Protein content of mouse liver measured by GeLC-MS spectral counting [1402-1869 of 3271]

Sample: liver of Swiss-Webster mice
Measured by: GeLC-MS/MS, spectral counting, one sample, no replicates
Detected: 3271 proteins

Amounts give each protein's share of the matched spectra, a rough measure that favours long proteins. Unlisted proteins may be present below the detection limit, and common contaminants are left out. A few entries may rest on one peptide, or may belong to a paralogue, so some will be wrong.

Gene name,Name,Share (%)
Crip2,Cysteine-rich protein 2,0.016
Auh,"Methylglutaconyl-CoA hydratase, mitochondrial",0.016
Arf5,ADP-ribosylation factor 5,0.016
Abcd2,ATP-binding cassette sub-family D member 2,0.016
Ethe1,"Persulfide dioxygenase ETHE1, mitochondrial",0.016
LOC100044383,"Polyribonucleotide nucleotidyltransferase 1, mitochondrial",0.016
Hnrnpab,Heterogeneous nuclear ribonucleoprotein A/B,0.016
Psme3,Proteasome activator complex subunit 3,0.016
Dnpep,Aspartyl aminopeptidase,0.016
Nans,N-acetylneuraminate-9-phosphate synthase,0.016
Gaa,Lysosomal alpha-glucosidase,0.016
Npc2,NPC intracellular cholesterol transporter 2,0.016
Brwd2,Bromodomain and WD repeat-containing protein 2,0.016
Ndufv3,"NADH dehydrogenase [ubiquinone] flavoprotein 3, mitochondrial",0.016
As3mt,Arsenite methyltransferase,0.016
Ctsz,Cathepsin Z,0.016
Supt5h,Transcription elongation factor SPT5,0.016
Capza2,F-actin-capping protein subunit alpha-2,0.016
Rabep1,Rab GTPase-binding effector protein 1,0.015
Dmxl1,DmX-like protein 1,0.015
Tm7sf2,Delta(14)-sterol reductase TM7SF2,0.015
Ube4b,Ubiquitin conjugation factor E4 B,0.015
Rer1,Protein RER1,0.015
Cyp2d10,Cytochrome P450 2D10,0.015
Itga1,Integrin alpha-1,0.015
Cyp2c50,Cytochrome P450 2C50,0.015
Vtn,Vitronectin,0.015
Eno3,Beta-enolase,0.015
IPI00329998,11 kDa protein,0.015
Eif1a,Eukaryotic translation initiation factor 1A,0.015
Tnxb,Tenascin X,0.015
Akap12,A-kinase anchor protein 12,0.015
Xpnpep1,Xaa-Pro aminopeptidase 1,0.015
Gsn,Gelsolin,0.015
D17Wsu104e,UPF0556 protein C19orf10 homolog,0.015
Ap3b1,AP-3 complex subunit beta-1,0.015
C8g,Complement component C8 gamma chain,0.015
6530401N04Rik,Probable D-tyrosyl-tRNA(Tyr) deacylase 2,0.015
Mrpl24,Large ribosomal subunit protein uL24m,0.015
Cdc42bpb,Serine/threonine-protein kinase MRCK beta,0.015
Dhx36,ATP-dependent DNA/RNA helicase DHX36,0.015
Eef1e1,Eukaryotic translation elongation factor 1 epsilon-1,0.015
Glg1,Golgi apparatus protein 1,0.015
Rangap1,Ran GTPase-activating protein 1,0.015
Phkb,Phosphorylase b kinase regulatory subunit beta,0.015
LOC100046081,Ubiquitin thioesterase OTUB1,0.015
9030624J02Rik,UPF0505 protein C16orf62 homolog,0.015
0610037L13Rik,UPF0587 protein C1orf123 homolog,0.015
Tsfm,"Elongation factor Ts, mitochondrial",0.015
Ndufa6,NADH dehydrogenase [ubiquinone] 1 alpha subcomplex subunit 6,0.015
Retsat,"All-trans-retinol 13,14-reductase",0.015
Cul4b,Cullin-4B,0.015
Cyp20a1,Cytochrome P450 20A1,0.015
LOC100045999,GTP-binding nuclear protein Ran,0.015
Elovl2,Very long chain fatty acid elongase 2,0.015
Aldh16a1,Aldehyde dehydrogenase family 16 member A1,0.015
Grb2,Growth factor receptor-bound protein 2,0.015
Gm4149,Putative uncharacterized protein,0.015
Rpl14,Large ribosomal subunit protein eL14,0.015
Bche,Cholinesterase,0.015
EG622147,Envelope polyprotein,0.015
Ndufb5,"NADH dehydrogenase [ubiquinone] 1 beta subcomplex subunit 5, mitochondrial",0.015
Capza1,F-actin-capping protein subunit alpha-1,0.015
Prps1,Ribose-phosphate pyrophosphokinase 1,0.015
Sec24b,"Sec24 related gene family, member B",0.015
Dusp23,Dual specificity protein phosphatase 23,0.015
Mcee,"Methylmalonyl-CoA epimerase, mitochondrial",0.015
Cul4a,Cullin-4A,0.015
Ciapin1,Anamorsin,0.015
Slc25a42,Mitochondrial coenzyme A transporter SLC25A42,0.015
Tsta3,GDP-L-fucose synthetase,0.015
Nadsyn1,Glutamine-dependent NAD(+) synthetase,0.015
G6pc,Glucose-6-phosphatase,0.015
Endog,"Endonuclease G, mitochondrial",0.015
Lrpap1,Alpha-2-macroglobulin receptor-associated protein,0.015
Fv4,Retrovirus-related Env polyprotein from Fv-4 locus,0.015
Sugt1,Protein SGT1 homolog,0.015
Crk,Adapter molecule crk,0.015
Fkbp3,Peptidyl-prolyl cis-trans isomerase FKBP3,0.015
9030617O03Rik,"UPF0317 protein C14orf159 homolog, mitochondrial",0.015
Arpc4,Actin-related protein 2/3 complex subunit 4,0.015
Apoa1bp,Apolipoprotein A-I-binding protein,0.014
Gfpt1,Glutamine--fructose-6-phosphate aminotransferase [isomerizing] 1,0.014
Rock1,Rho-associated protein kinase 1,0.014
Uba2,SUMO-activating enzyme subunit 2,0.014
Psmd14,26S proteasome non-ATPase regulatory subunit 14,0.014
Hars,"Histidyl-tRNA synthetase, cytoplasmic",0.014
Rab3gap1,Rab3 GTPase-activating protein catalytic subunit,0.014
Unc45a,Protein unc-45 homolog A,0.014
Psme4,Proteasome activator complex subunit 4,0.014
Ogfr,Opioid growth factor receptor,0.014
Slc10a1,Hepatic sodium/bile acid cotransporter,0.014
Timm23,Mitochondrial import inner membrane translocase subunit Tim23,0.014
Acsf3,"Malonate--CoA ligase ACSF3, mitochondrial",0.014
Cul3,Cullin-3,0.014
Mrps11,Small ribosomal subunit protein uS11m,0.014
Hrg,Histidine-rich glycoprotein,0.014
Anxa1,Annexin A1,0.014
Poldip2,Polymerase delta-interacting protein 2,0.014
Mthfs,5-formyltetrahydrofolate cyclo-ligase,0.014
Mcts2,Malignant T-cell-amplified sequence 2,0.014
Pabpc4,"Poly(A) binding protein, cytoplasmic 4",0.014
Ttc39c,Tetratricopeptide repeat protein 39C,0.014
Ralb,Ras-related protein Ral-B,0.014
Fkbp15,FK506-binding protein 15,0.014
AU042671,hypothetical protein LOC269700 isoform 1,0.014
LOC677143,Sideroflexin-2,0.014
Ap2s1,AP-2 complex subunit sigma,0.014
Myh10,Myosin-10,0.014
Chac2,Putative glutathione-specific gamma-glutamylcyclotransferase 2,0.014
Gm3244,NADH dehydrogenase [ubiquinone] 1 beta subcomplex subunit 4,0.014
1300018J18Rik,Selenoprotein O,0.014
Timm17b,Mitochondrial import inner membrane translocase subunit Tim17-B,0.014
Ppcs,Phosphopantothenate--cysteine ligase,0.014
Usp10,Ubiquitin carboxyl-terminal hydrolase 10,0.014
Hp,Haptoglobin,0.014
Ggct,Gamma-glutamylcyclotransferase,0.014
Car1,Carbonic anhydrase 1,0.014
Mrps34,Small ribosomal subunit protein mS34,0.014
LOC100048622,Calcium-binding protein p22,0.014
Cdv3,Protein CDV3,0.014
Naca,"Nascent polypeptide-associated complex subunit alpha, muscle-specific form",0.014
Synj2bp,Synaptojanin-2-binding protein,0.014
Gm9026,hypothetical protein,0.014
Psmb3,Proteasome subunit beta type-3,0.014
Acad10,Acyl-CoA dehydrogenase family member 10,0.014
Tnpo2,Transportin-2,0.014
Dhx29,ATP-dependent RNA helicase DHX29,0.014
Carhsp1,Calcium-regulated heat stable protein 1,0.014
Syn2,Synapsin-2,0.014
Cmah,Cytidine monophosphate-N-acetylneuraminic acid hydroxylase,0.014
Sec61a1,Protein transport protein Sec61 subunit alpha isoform 1,0.014
LOC100048397,Ras-related protein Rap-1b,0.014
March5,E3 ubiquitin-protein ligase MARCH5,0.014
Clip1,CAP-Gly domain-containing linker protein 1,0.014
Tcirg1,"T-cell, immune regulator 1, ATPase, H+ transporting, lysosomal V0 protein A3",0.014
Pafah2,"Platelet-activating factor acetylhydrolase 2, cytoplasmic",0.014
Acbd3,Golgi resident protein GCP60,0.014
Cyfip2,Cytoplasmic FMR1-interacting protein 2,0.014
Scly,Selenocysteine lyase,0.014
Gm6109,similar to ribosomal protein L30,0.014
Sbds,Ribosome maturation protein SBDS,0.014
D10Wsu52e,UPF0027 protein C22orf28 homolog,0.014
Rsu1,Ras suppressor protein 1,0.014
Chchd2,Coiled-coil-helix-coiled-coil-helix domain-containing protein 2,0.014
Mrpl21,Large ribosomal subunit protein bL21m,0.014
Nup155,Nuclear pore complex protein Nup155,0.014
St13,Hsc70-interacting protein,0.014
Chordc1,Cysteine and histidine-rich domain-containing protein 1,0.014
Gm4963,similar to ribosomal protein S25,0.014
Hsd3b7,3 beta-hydroxysteroid dehydrogenase type 7,0.014
Atp5j2,"ATP synthase subunit f, mitochondrial",0.014
Lgmn,Legumain,0.014
Ugt3a2,UDP-glucuronosyltransferase 3A2,0.014
Derl2,Derlin-2,0.014
Cyp1a1,Cytochrome P450 1A1,0.014
Smg1,Serine/threonine-protein kinase SMG1,0.014
Creld2,Protein disulfide isomerase Creld2,0.014
Os9,Protein OS-9,0.014
Gm2a,Ganglioside GM2 activator,0.014
Arfgap2,ADP-ribosylation factor GTPase-activating protein 2,0.014
Commd9,COMM domain-containing protein 9,0.014
Tmem14c,Transmembrane protein 14C,0.014
Fkbp1a,Peptidyl-prolyl cis-trans isomerase FKBP1A,0.014
Vapb,Vesicle-associated membrane protein-associated protein B,0.014
Ldlr,Low-density lipoprotein receptor,0.014
Gstm6,Glutathione S-transferase Mu 6,0.014
Pxmp2,Peroxisomal membrane protein 2,0.013
Mup5,Major urinary protein 5,0.013
5133401N09Rik,Probable gluconokinase,0.013
1810035L17Rik,"SRA stem-loop-interacting RNA-binding protein, mitochondrial",0.013
Gna11,Guanine nucleotide-binding protein subunit alpha-11,0.013
Csnk2a1,Casein kinase II subunit alpha,0.013
Rab32,Ras-related protein Rab-32,0.013
Ranbp1,Ran-specific GTPase-activating protein,0.013
Gfer,FAD-linked sulfhydryl oxidase ALR,0.013
Clec4f,C-type lectin domain family 4 member F,0.013
Mms19,MMS19 nucleotide excision repair protein homolog,0.013
Prkaca,cAMP-dependent protein kinase catalytic subunit alpha,0.013
Elac2,Zinc phosphodiesterase ELAC protein 2,0.013
Ndufab1,"Acyl carrier protein, mitochondrial",0.013
Nat2,Arylamine N-acetyltransferase 2,0.013
Aars2,"Alanine--tRNA ligase, mitochondrial",0.013
Rdh14,Retinol dehydrogenase 14,0.013
Rab21,Ras-related protein Rab-21,0.013
Fabp2,"Fatty acid-binding protein, intestinal",0.013
Eif2s2,Eukaryotic translation initiation factor 2 subunit 2,0.013
Adhfe1,"Hydroxyacid-oxoacid transhydrogenase, mitochondrial",0.013
Ddx5,Probable ATP-dependent RNA helicase DDX5,0.013
9430016H08Rik,"Uncharacterized protein C2orf47 homolog, mitochondrial",0.013
Eps15l1,Epidermal growth factor receptor substrate 15-like 1,0.013
Tpm4,Tropomyosin alpha-4 chain,0.013
Mrps10,Small ribosomal subunit protein uS10m,0.013
Ccdc58,Coiled-coil domain-containing protein 58,0.013
Tbcd,Tubulin-specific chaperone D,0.013
Daam1,Disheveled-associated activator of morphogenesis 1,0.013
2410015M20Rik,Protein QIL1,0.013
LOC100046567,Transmembrane emp24 domain-containing protein 5,0.013
Zadh2,Zinc-binding alcohol dehydrogenase domain-containing protein 2,0.013
Gpx7,Glutathione peroxidase 7,0.013
G3bp1,Ras GTPase-activating protein-binding protein 1,0.013
Agpat3,1-acyl-sn-glycerol-3-phosphate acyltransferase gamma,0.013
Gcc2,GRIP and coiled-coil domain-containing protein 2,0.013
Pfkm,"ATP-dependent 6-phosphofructokinase, muscle type",0.013
Pea15a,Astrocytic phosphoprotein PEA-15,0.013
Pigr,Polymeric immunoglobulin receptor,0.013
Gm5462,similar to 40S ribosomal protein S12,0.013
Eif3g,Eukaryotic translation initiation factor 3 subunit G,0.013
Pemt,Phosphatidylethanolamine N-methyltransferase,0.013
Srrt,Serrate RNA effector molecule homolog,0.013
Scarb2,Lysosome membrane protein 2,0.013
Twf1,Twinfilin-1,0.013
Gmppb,Mannose-1-phosphate guanylyltransferase catalytic subunit beta,0.013
Rab9,Ras-related protein Rab-9A,0.013
Trappc3,Trafficking protein particle complex subunit 3,0.013
Ppt1,Palmitoyl-protein thioesterase 1,0.013
Rps20,Small ribosomal subunit protein uS10,0.013
Amfr,E3 ubiquitin-protein ligase AMFR,0.013
Ceacam1,Cell adhesion molecule CEACAM1,0.013
Abhd6,Monoacylglycerol lipase ABHD6,0.013
Ubl4,Ubiquitin-like protein 4A,0.013
Ctrb1,Chymotrypsinogen B,0.013
COX1,Cytochrome c oxidase subunit 1,0.013
Reep5,Receptor expression-enhancing protein 5,0.013
Glt25d1,Glycosyltransferase 25 family member 1,0.013
Nudcd2,NudC domain-containing protein 2,0.013
Capns1,Calpain small subunit 1,0.013
Gstm5,Glutathione S-transferase Mu 5,0.013
Coq5,"2-methoxy-6-polyprenyl-1,4-benzoquinol methylase, mitochondrial",0.013
Dguok,"Deoxyguanosine kinase, mitochondrial",0.013
Gorasp2,Golgi reassembly-stacking protein 2,0.013
Bat1a,Spliceosome RNA helicase Bat1,0.013
Cnbp,CCHC-type zinc finger nucleic acid binding protein,0.013
Lipa,Lysosomal acid lipase/cholesteryl ester hydrolase,0.013
Slc12a7,Solute carrier family 12 member 7,0.013
LOC100047889,ATP synthase mitochondrial F1 complex assembly factor 2,0.013
Eif2s3x,"Eukaryotic translation initiation factor 2 subunit 3, X-linked",0.013
Eif4h,Eukaryotic translation initiation factor 4H,0.013
Ktn1,Kinectin,0.013
Tpd52,Tumor protein D52,0.013
Parp3,Protein mono-ADP-ribosyltransferase PARP3,0.013
Pgp,Glycerol-3-phosphate phosphatase,0.013
Oxr1,Oxidation resistance protein 1,0.013
Tfg,Trk-fused,0.013
Stim1,Stromal interaction molecule 1,0.013
Apoo,MICOS complex subunit Mic26,0.013
5830443L24Rik,guanylate binding protein 8,0.013
Rhoa,Transforming protein RhoA,0.013
Pmm2,Phosphomannomutase 2,0.013
Pex19,Peroxisomal biogenesis factor 19,0.013
Hnrnpm,Heterogeneous nuclear ribonucleoprotein M,0.013
Lamp1,Lysosome-associated membrane glycoprotein 1,0.013
Ppm1a,Protein phosphatase 1A,0.013
Drg2,Developmentally-regulated GTP-binding protein 2,0.013
Bag3,BAG family molecular chaperone regulator 3,0.013
Dhcr24,Delta(24)-sterol reductase,0.012
Mrps7,Small ribosomal subunit protein uS7m,0.012
Ergic1,Endoplasmic reticulum-Golgi intermediate compartment protein 1,0.012
Tmem85,Transmembrane protein 85,0.012
Dtymk,Thymidylate kinase,0.012
Bri3bp,BRI3-binding protein,0.012
2810407C02Rik,Selenoprotein T,0.012
Dap3,Small ribosomal subunit protein mS29,0.012
Stat2,Signal transducer and activator of transcription 2,0.012
Pcdh1,Protocadherin 1 isoform 2,0.012
Shpk,Sedoheptulokinase,0.012
Rpl32,Large ribosomal subunit protein eL32,0.012
Ifi47,Putative uncharacterized protein,0.012
Mpv17,Mitochondrial inner membrane protein Mpv17,0.012
H2-Q10,"H-2 class I histocompatibility antigen, Q10 alpha chain",0.012
Mcm7,DNA replication licensing factor MCM7,0.012
Lgals3bp,Galectin-3-binding protein,0.012
Gm10077,similar to ribosomal protein L36a,0.012
Ankrd28,Serine/threonine-protein phosphatase 6 regulatory ankyrin repeat subunit A,0.012
Col14a1,Collagen alpha-1(XIV) chain,0.012
Rps27l,Small ribosomal subunit protein eS27-like,0.012
Lass2,LAG1 longevity assurance homolog 2,0.012
A2ld1,AIG2-like domain-containing protein 1,0.012
Dera,Deoxyribose-phosphate aldolase,0.012
Mb,Myoglobin,0.012
Tmbim6,Bax inhibitor 1,0.012
Isg15,Ubiquitin-like protein ISG15,0.012
Gstm4,Glutathione S-transferase Mu 4,0.012
Pex16,Peroxisomal membrane protein PEX16,0.012
Sat2,Thialysine N-epsilon-acetyltransferase,0.012
Pxmp4,Peroxisomal membrane protein 4,0.012
Vkorc1,Vitamin K epoxide reductase complex subunit 1,0.012
Serpinf2,Alpha-2-antiplasmin,0.012
Slc29a1,Equilibrative nucleoside transporter 1,0.012
Pml,Protein PML,0.012
Ube3c,Ubiquitin-protein ligase E3C,0.012
Ccdc22,Coiled-coil domain-containing protein 22,0.012
Cops5,COP9 signalosome complex subunit 5,0.012
Coq3,"Ubiquinone biosynthesis O-methyltransferase, mitochondrial",0.012
Sept7,cell division cycle 10 homolog,0.012
Pitpna,Phosphatidylinositol transfer protein alpha isoform,0.012
Epn1,Epsin-1,0.012
Trappc4,Trafficking protein particle complex subunit 4,0.012
Map2k3,Dual specificity mitogen-activated protein kinase kinase 3,0.012
Wdr61,WD repeat-containing protein 61,0.012
LOC100048600,ELKS/RAB6-interacting/CAST family member 1,0.012
5430411K18Rik,UPF0493 protein KIAA1632,0.012
Lgals1,Galectin-1,0.012
Rab8a,Ras-related protein Rab-8A,0.012
Dhrs7,Dehydrogenase/reductase SDR family member 7,0.012
Msh2,DNA mismatch repair protein Msh2,0.012
Sh3bgrl,Adapter Sh3bgrl,0.012
Myg1,MYG1 exonuclease,0.012
Ykt6,Synaptobrevin homolog YKT6,0.012
Mepce,7SK snRNA methylphosphate capping enzyme,0.012
Adsl,Adenylosuccinate lyase,0.012
Anp32e,Acidic leucine-rich nuclear phosphoprotein 32 family member E,0.012
Gm15501,40S ribosomal protein S8,0.012
Arhgef12,Rho guanine nucleotide exchange factor 12,0.012
Commd2,COMM domain-containing protein 2,0.012
Map2k2,Dual specificity mitogen-activated protein kinase kinase 2,0.012
Ptk2,Focal adhesion kinase 1,0.012
LOC100043998,similar to nuclear pore complex-associated intranuclear coiled-coil protein TPR,0.012
Vac14,Protein VAC14 homolog,0.012
Pgam2,Phosphoglycerate mutase 2,0.012
IPI00108454,29 kDa protein,0.012
Slc3a2,Amino acid transporter heavy chain SLC3A2,0.012
Rab5a,Ras-related protein Rab-5A,0.012
Psma8,Proteasome subunit alpha type-8,0.012
Krt20,"Keratin, type I cytoskeletal 20",0.012
Hmox2,Heme oxygenase 2,0.012
Hint3,Adenosine 5'-monophosphoramidase HINT3,0.012
Rasl2-9,"GTP-binding nuclear protein Ran, testis-specific isoform",0.012
Gm5457,hypothetical protein,0.012
Atp5j,"ATP synthase-coupling factor 6, mitochondrial",0.012
Arfgef1,Brefeldin A-inhibited guanine nucleotide-exchange protein 1,0.012
Serpinb6a,Serpin B6,0.012
Nefh,Neurofilament heavy polypeptide,0.012
Nsun2,RNA cytosine C(5)-methyltransferase NSUN2,0.012
Ube3a,Ubiquitin-protein ligase E3A,0.012
Sephs1,"Selenide, water dikinase 1",0.012
Mccc2,"Methylcrotonoyl-CoA carboxylase beta chain, mitochondrial",0.012
Hnrnpa1,Heterogeneous nuclear ribonucleoprotein A1,0.012
Kif13a,Kinesin-like protein KIF13A,0.012
D6Wsu116e,Protein FAM21,0.012
Rtn4ip1,"NAD(P)H oxidoreductase RTN4IP1, mitochondrial",0.012
Ndufc2,NADH dehydrogenase [ubiquinone] 1 subunit C2,0.012
Gm9781,Eukaryotic translation initiation factor 3 subunit J,0.012
Usp19,Ubiquitin carboxyl-terminal hydrolase 19,0.012
IPI00113617,23 kDa protein,0.012
Gfm2,"Ribosome-releasing factor 2, mitochondrial",0.012
Etf1,Eukaryotic peptide chain release factor subunit 1,0.012
Gm9385,similar to ribosomal protein L24,0.012
Eif4e,Eukaryotic translation initiation factor 4E,0.012
Tmem33,Transmembrane protein 33,0.011
Atg2b,Autophagy-related protein 2 homolog B,0.011
Mrps22,Small ribosomal subunit protein mS22,0.011
Dctn3,Dynactin subunit 3,0.011
Ssbp1,"Single-stranded DNA-binding protein, mitochondrial",0.011
Tmem111,Transmembrane protein 111,0.011
Atp5k,"ATP synthase subunit e, mitochondrial",0.011
Gimap4,GTPase IMAP family member 4,0.011
Als2,Alsin,0.011
Tubb2a,Tubulin beta-2A chain,0.011
Kdelr2,ER lumen protein-retaining receptor 2,0.011
Gm5192,similar to ribosomal protein L10a,0.011
Mvk,Mevalonate kinase,0.011
Rrm1,Ribonucleoside-diphosphate reductase large subunit,0.011
Diablo,Diablo IAP-binding mitochondrial protein,0.011
Hgs,Hepatocyte growth factor-regulated tyrosine kinase substrate,0.011
Rps21,Small ribosomal subunit protein eS21,0.011
Gnpda1,Glucosamine-6-phosphate deaminase 1,0.011
Psmd9,26S proteasome non-ATPase regulatory subunit 9,0.011
Afm,Afamin,0.011
Nudt16,U8 snoRNA-decapping enzyme,0.011
Pik3r4,Phosphoinositide 3-kinase regulatory subunit 4,0.011
Ddx6,Probable ATP-dependent RNA helicase DDX6,0.011
Gm4923,similar to ribosomal protein L27a-like,0.011
Arvcf,Splicing regulator ARVCF,0.011
Stard4,StAR-related lipid transfer protein 4,0.011
Parp9,Protein mono-ADP-ribosyltransferase PARP9,0.011
C730007P19Rik,Bile salt sulfotransferase 2,0.011
Cops6,COP9 signalosome complex subunit 6,0.011
Prkar2a,cAMP-dependent protein kinase type II-alpha regulatory subunit,0.011
Tmpo,"Lamina-associated polypeptide 2, isoforms alpha/zeta",0.011
Timm50,Mitochondrial import inner membrane translocase subunit TIM50,0.011
Ostf1,Osteoclast-stimulating factor 1,0.011
Edc4,Enhancer of mRNA-decapping protein 4,0.011
Sae1,SUMO-activating enzyme subunit 1,0.011
Erlin2,Erlin-2,0.011
9530058B02Rik,Uncharacterized protein C16orf14 homolog,0.011
Fubp1,Far upstream element-binding protein 1,0.011
Tmem97,Sigma intracellular receptor 2,0.011
Rab3gap2,Rab3 GTPase-activating protein non-catalytic subunit,0.011
Mrpl19,Large ribosomal subunit protein bL19m,0.011
Arpc5l,Actin-related protein 2/3 complex subunit 5-like protein,0.011
Sgpl1,Sphingosine-1-phosphate lyase 1,0.011
Mtpn,Myotrophin,0.011
Abcb6,ATP-binding cassette sub-family B member 6,0.011
Polr2b,DNA-directed RNA polymerase II subunit RPB2,0.011
Cops4,COP9 signalosome complex subunit 4,0.011
Xpot,Exportin-T,0.011
Cbx1,Chromobox protein homolog 1,0.011
Zw10,Centromere/kinetochore protein zw10 homolog,0.011
Mrpl9,Large ribosomal subunit protein bL9m,0.011
Stx5a,Syntaxin-5,0.011
Tmem30a,Cell cycle control protein 50A,0.011
Ddx42,ATP-dependent RNA helicase DDX42,0.011
Aadat,"Kynurenine/alpha-aminoadipate aminotransferase, mitochondrial",0.011
Rpl10l,Large ribosomal subunit protein uL16-like,0.011
Farsa,Phenylalanine--tRNA ligase alpha subunit,0.011
Gm11223,similar to Pr22 isoform 1,0.011
Mbl1,Mannose-binding protein A,0.011
BC002163,NADH dehydrogenase [ubiquinone] iron-sulfur protein 5,0.011
Cyp4v3,Cytochrome P450 4V3,0.011
Bnip1,Vesicle transport protein SEC20,0.011
Cd302,CD302 antigen,0.011
Parp14,Protein mono-ADP-ribosyltransferase PARP14,0.011
Crkl,Crk-like protein,0.011
Uchl4,Ubiquitin carboxyl-terminal hydrolase isozyme L4,0.011
Pfkfb1,"6-phosphofructo-2-kinase/fructose-2,6-bisphosphatase 1",0.011
Cyp4a14,Cytochrome P450 4A14,0.011
Lzic,Protein LZIC,0.011
Dhcr7,7-dehydrocholesterol reductase,0.011
Tardbp,TAR DNA-binding protein 43,0.011
BC089597,cis-retinol/3alpha hydroxysterol short-chain dehydrogenase-like,0.011
Smc1a,Structural maintenance of chromosomes protein 1A,0.011
Cds2,Phosphatidate cytidylyltransferase 2,0.011
Fam3c,Protein FAM3C,0.011
Ndufa7,NADH dehydrogenase [ubiquinone] 1 alpha subcomplex subunit 7,0.011
Anp32b,Acidic leucine-rich nuclear phosphoprotein 32 family member B,0.011
Dcakd,Dephospho-CoA kinase domain-containing protein,0.011
Igf2bp3,Insulin-like growth factor 2 mRNA-binding protein 3,0.011
Pdap1,28 kDa heat- and acid-stable phosphoprotein,0.011
Picalm,Phosphatidylinositol-binding clathrin assembly protein,0.011
C030006K11Rik,UPF0598 protein C8orf82 homolog,0.011
Dnajc10,DnaJ homolog subfamily C member 10,0.011
Ccdc44,Coiled-coil domain-containing protein 44,0.011
Ahcyl1,S-adenosylhomocysteine hydrolase-like protein 1,0.011
Cpne3,Copine-3,0.011
Sf3b2,Splicing factor 3B subunit 2,0.011
Ikbkap,Elongator complex protein 1,0.011
Tfam,"Transcription factor A, mitochondrial",0.011
Txnrd2,"Thioredoxin reductase 2, mitochondrial",0.011
Akr1c12,"aldo-keto reductase family 1, member C12",0.011
Vars2,"Valine--tRNA ligase, mitochondrial",0.011
Uchl5,Ubiquitin carboxyl-terminal hydrolase isozyme L5,0.011
Ambp,Protein AMBP,0.011
Gm5614,hypothetical protein,0.011
Sntb1,Beta-1-syntrophin,0.011
Scyl2,SCY1-like protein 2,0.011
Ddrgk1,DDRGK domain-containing protein 1,0.011
ATP6,ATP synthase subunit a,0.011
Coq4,"Ubiquinone biosynthesis protein COQ4 homolog, mitochondrial",0.011
Plcg1,"1-phosphatidylinositol 4,5-bisphosphate phosphodiesterase gamma-1",0.011
Pex14,Peroxisomal membrane protein PEX14,0.011
Scarb1,Scavenger receptor class B member 1,0.011
Sf3b1,Splicing factor 3B subunit 1,0.011
Pfdn2,Prefoldin subunit 2,0.011
Bcl2l13,Bcl-2-like protein 13,0.011
Steap4,Metalloreductase STEAP4,0.011
Nt5c2,Cytosolic purine 5'-nucleotidase,0.011
Rab24,Ras-related protein Rab-24,0.011
Gm13671,"39S ribosomal protein L23, mitochondrial",0.011
Commd5,COMM domain-containing protein 5,0.011
Timm13,Mitochondrial import inner membrane translocase subunit Tim13,0.011
Mrpl11,Large ribosomal subunit protein uL11m,0.011
Tmem214,Transmembrane protein 214,0.011
Abcc3,ATP-binding cassette sub-family C member 3,0.011
Gpd1l,Glycerol-3-phosphate dehydrogenase 1-like protein,0.011
Tmem11,"Transmembrane protein 11, mitochondrial",0.011
Tsn,Translin,0.011
Cog1,Conserved oligomeric Golgi complex subunit 1,0.0099